## KCNN4, Intermediate conductance calcium-activated potassium channel protein 4, Homo sapiens

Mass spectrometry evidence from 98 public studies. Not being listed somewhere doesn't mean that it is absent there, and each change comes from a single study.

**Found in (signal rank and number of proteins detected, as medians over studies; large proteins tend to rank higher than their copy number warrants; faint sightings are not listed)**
- blood; rank 630 of 3400 (1 study)
- red blood cells; rank 360 of 550 (1 study)
- hematopoietic stem cells; rank 1100 of 3500 (1 study)
- infected red blood cells (Plasmodium falciparum with Homo sapiens); rank 850 of 1900 (1 study)
- RPE-1 cells; rank 1800 of 4600 (1 study)
- hCMEC/D3 cells; rank 1600 of 3200 (1 study)
- monocyte-derived macrophages; rank 2700 of 6300 (2 studies, 1700 to 3800)
- glioma stem cells; rank 3600 of 8500 (2 studies, 2400 to 4800)
- PC-3 cells; rank 3500 of 7200 (4 studies, 2500 to 6100)
- ARPE-19 cells; rank 3700 of 8300 (1 study)
- bile duct; rank 2800 of 4600 (1 study)
- THP-1 macrophages; rank 3000 of 5100 (2 studies, 2000 to 3900)
- LS180 cells; rank 4300 of 11000 (1 study)
- MIA PaCa-2 cells; rank 3700 of 7700 (2 studies, 3500 to 3900)
- MDA-MB-468 cells; rank 3500 of 6700 (3 studies, 3400 to 3600)
- WM239A cells; rank 3600 of 7200 (1 study)
- hTERT RPE-1 cells; rank 3700 of 7100 (1 study)
- CD4+ T cells; rank 3900 of 7700 (1 study)
- A375R cells; rank 3400 of 5600 (1 study)
- Hs 578T cells; rank 3500 of 5800 (1 study)
- SK-MEL-28 cells; rank 4800 of 11000 (1 study)
- MEG-01 cells; rank 4000 of 7400 (1 study)
- PSN1 cells; rank 4500 of 8900 (1 study)
- AsPC-1 cells; rank 4000 of 6700 (1 study)
- A375 cells; rank 4500 of 8000 (3 studies, 3400 to 4500)
- patient-derived tumoroids; rank 4100 of 6600 (1 study)
- KM12 cells; rank 4100 of 6700 (1 study)
- THP-1 macrophages (Homo sapiens with Vaccinia virus); rank 4300 of 7200 (1 study)
- SK-BR-3 cells; rank 3800 of 5600 (1 study)
- KM12C cells; rank 4300 of 6800 (1 study)
- MV4-11 cells; rank 4500 of 7400 (3 studies, 3800 to 6400)
- MCF10A cells; rank 4400 of 6800 (4 studies, 3700 to 5300)
- colon organoids; rank 4600 of 7500 (1 study)
- NCI-H292 cells; rank 4100 of 6000 (1 study)
- MDA-MB-231 cells; rank 4500 of 7000 (5 studies, 1800 to 5500)
- Calu-3 cells (Homo sapiens with Severe acute respiratory syndrome coronavirus 2); rank 4600 of 7400 (3 studies, 2700 to 4800)
- Huh7 cells; rank 4300 of 6200 (1 study)
- cervical squamous cell carcinoma cells; rank 4400 of 6300 (1 study)
- LM2 cells; rank 4700 of 7400 (1 study)
- SaOS-2 cells; rank 4700 of 7000 (1 study)
- Calu-3 cells; rank 4800 of 7400 (2 studies, 4700 to 5000)
- U2OS cells; rank 5200 of 8200 (2 studies, 3900 to 6500)
- A549 cells; rank 5000 of 7500 (1 study)
- 1321N1 cells; rank 6100 of 11000 (1 study)
- SW480 cells; rank 5400 of 8500 (1 study)
- BT-20 cells; rank 5400 of 8100 (1 study)
- HT-1080 cells; rank 5900 of 8500 (2 studies, 5700 to 6200)
- SNU-C5 cells (Homo sapiens with Escherichia coli); rank 6300 of 9100 (1 study)

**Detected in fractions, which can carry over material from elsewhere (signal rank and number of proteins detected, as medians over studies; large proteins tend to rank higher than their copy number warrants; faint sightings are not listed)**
- EBV B lymphoblastoid cells, cell surface; rank 250 of 2700 (1 study)
- MIA PaCa-2 cells, cell surface; rank 210 of 1300 (1 study)
- SUP-B15 cells, cell surface; rank 320 of 2300 (1 study)
- red blood cells, membranes; rank 310 of 1100 (1 study)
- A549 cells, late endosomes (Homo sapiens with Influenza A virus); rank 1300 of 7200 (1 study)
- A549 cells, early endosomes (Homo sapiens with Influenza A virus); rank 1600 of 7400 (1 study)

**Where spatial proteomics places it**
- plasma membrane; U2OS cells

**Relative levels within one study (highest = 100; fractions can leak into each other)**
- skin cancer cell lines 100, breast cancer cell lines 87, pancreas cancer cell lines 85, thyroid cancer cells 78, down to endometrium cancer cell lines 20
- HCC70 cells 100, SK-BR-3 cells 99, HCC1954 cells 92, HCC1937 cells 65, down to HCC1187 cells 27
- HCC1143 cells 100, SUM149PT cells 68, HCC38 cells 48, BT-20 cells 40, down to T47D cells 16
- MDA-MB-468 cells 100, HCC2157 cells 67, MDA-MB-231 cells 51, HCC1937 cells 47, down to BT-549 cells 21
- EBV B lymphoblastoid cells cell surface 100, SUP-B15 cells cell surface 65, TOM-1 cells cell surface 20, SEM cells cell surface 17, down to BEL-1 cells cell surface 1
- COG-LL-356h cells 100, CCRF-SB cells 93, BE-13 cells 89, NALL-1 cells 85, down to MOLT-17 cells 12
- MOLM-16 cells 100, K562 cells 3

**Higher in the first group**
- TYW2 knockout vs wild type, in human A375 melanoma cells: 1.8-fold (n=6)
- gemcitabine (20 nM, 24 h) vs untreated, in human A375 melanoma cells: 1.8-fold (n=3)
- riboflavin-deficient vs 1 µM riboflavin medium, 144 h, in human A375 melanoma cells: 2.1-fold (n=5)
- cisplatin vs dimethylformamide vehicle, in human A549 lung carcinoma cells: 1.9-fold (n=5)
- EBV infection (14 days) vs uninfected, in primary B cells isolated from human peripheral blood and cultured: 2.8-fold (n=3)
- EBV infection (28 days) vs uninfected, in primary B cells isolated from human peripheral blood and cultured: 3.6-fold (n=3)
- 96 h after BCR stimulation vs before stimulation, in primary chronic lymphocytic leukemia B cells from peripheral blood of patients, cultured ex vivo: quantified only in 96 h (n=6)
- Torin plus ATR inhibitor vs Torin alone, in cultured human cells (FamC set): 1.4-fold (n=4)
- Torin plus ATR inhibitor vs Torin alone, in cultured human cells (FamB set): 1.5-fold (n=4)
- TGFB1 (10 ng/mL, 48 h) vs untreated, in human HCCLM3 hepatocellular carcinoma cells: 1.5-fold (n=3)
- auxin-induced UPF1 depletion (24 h) vs DMSO, in human HCT116 cells with auxin-inducible degron-tagged UPF1: 1.6-fold (n=4)
- miR-940 overexpression vs control pre-miR transfection, in human HT-1080 fibrosarcoma cells: 2.3-fold (n=4)
- PHD2 and GSTP1 double knockout vs control, in human HT29 colorectal cancer cells: 2-fold (n=3)
- 10 µM DUBTAC A1 (48 h) vs DMSO, in human Huh7 cells: 1.7-fold (n=3)
- day 17 of differentiation vs day 0, in human induced pluripotent stem cells differentiated into keratinocytes in culture: quantified only in Day 17 (n=5)
- pitavastatin (24 h) vs DMSO, in LacZ-expressing cells, in chronically BRAF-inhibitor adapted human K029A melanoma cells: 1.4-fold (n=3)
- CL1-5 cell line vs CL1-0 cell line, in membrane proteins from human lung adenocarcinoma cell lines: quantified only in CL1-5 (n=3)
- stimulation (anti-CD3/CD28, IL-12, IL-18, 18 h) vs IL-2 only, in IL-2 expanded human MAIT cells isolated from blood and cultured: 3.9-fold (n=4)
- STARD7 shRNA knockdown vs control shRNA, in human MCF7 breast cancer cells: 2.4-fold (n=3)
- PLXNB2 siRNA knockdown vs control siRNA, both as clusters, in human MDA-MB-231 breast cancer cells: 2.2-fold (n=3)
- DOT1L inhibitor vs DMSO, in human OCI-Ly8 diffuse large B cell lymphoma cells: 1.8-fold (n=4)
- EZH2 inhibitor vs DMSO, in human OCI-Ly8 diffuse large B cell lymphoma cells: 1.7-fold (n=4)
- DOT1L inhibitor plus EZH2 inhibitor vs DMSO, in human OCI-Ly8 diffuse large B cell lymphoma cells: 2-fold (n=4)
- 5 uM brequinar (24 h) vs DMSO, in human PaTu-8902 pancreatic cancer cells: 1.3-fold (n=3)
- PC3 prostate cancer cells vs benign RWPE-1 cells, both in MEM, in human PC3 prostate cancer cells vs human RWPE-1 benign prostate epithelial cells: 1.5-fold (n=3)
- chloroquine vs untreated, in small extracellular vesicles from human triple-negative breast cancer cells: 1.6-fold (n=3)

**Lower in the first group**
- CR-1-31-B (10 nM, 36 h) vs DMSO, in BRAF-inhibitor-resistant human A375R melanoma cells selected with PLX4032: 1.7-fold (n=4)
- triple-negative breast tumor vs matched adjacent non-tumor tissue, in surgically resected breast tissue from patients with triple-negative breast cancer: 5.3-fold (n=9)
- SARS-CoV-2 infection (24 h) vs mock, in human Calu-3 cells: 1.6-fold (n=3)
- 5 µM FRB44 vs untreated, in patient-derived GNS166 glioma stem cells cultured as adherent neural stem cell cultures: 4.8-fold (n=4)
- 5 µM FRB56 vs untreated, in patient-derived GNS166 glioma stem cells cultured as adherent neural stem cell cultures: 6.6-fold (n=4)
- passage 0 vs day 17 of differentiation, in human induced pluripotent stem cells differentiated into keratinocytes in culture: quantified only in Day 17 (n=5)
- imatinib-resistant ImR vs parental K562, both drug-free, in human K562 chronic myeloid leukemia cells and their imatinib-resistant derivative ImR: 1.6-fold (n=4)
- squamous cell carcinoma vs adenocarcinoma, in early-stage non-small cell lung cancer tumours: 1.4-fold (n=32)
- large cell neuroendocrine carcinoma vs adenocarcinoma, in early-stage non-small cell lung cancer tumours: 1.6-fold (n=10)
- TGF-β1 (10 days) vs untreated, in human MCF10A cells: 2-fold (n=2)
- Melbourne Medium vs conventional DMEM, both in 2D culture, in human MDA-MB-231 breast cancer cells: 3.1-fold (n=4)
- IFN-γ (24 h) vs no IFN-γ, both with PTP4A1 siRNA, in human NCI-H1944 lung adenocarcinoma cells: 1.4-fold (n=3)
- RMC-7977 (24 h) vs DMSO, in human PANC-1 pancreatic cancer cells: 1.7-fold (n=3)
- OPE mixture 1:20,000 vs vehicle, in human THP-1 macrophages: 1.9-fold (n=3)
- H2O2 (60 min) vs untreated, in chromatin fraction of human U2OS cells: 2.5-fold (n=4)
- TBXT-inhibiting DARPin D4 vs control DARPin E3_5, both with IGFBP3 knockout, in human UM-Chor1 chordoma cells expressing Cas9: 1.8-fold (n=3)

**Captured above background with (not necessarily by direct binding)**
- anti-PD-L1 proximity biotinylation pull-down vs IgG1 isotype control, in streptavidin pull-downs of surface proximity-biotinylated proteins from human BLM melanoma cells: 3.2-fold (n=3)
- MCAM-BirA*-HA pull-down vs Lyn11-BirA*-HA pull-down, in BioID streptavidin pull-downs from human melanoma cells: 17-fold (n=3)

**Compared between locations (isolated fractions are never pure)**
- RS4;11 B-ALL cells vs EBV B lymphoblastoid cells, in Homo sapiens cell surface: 14-fold lower (n=3)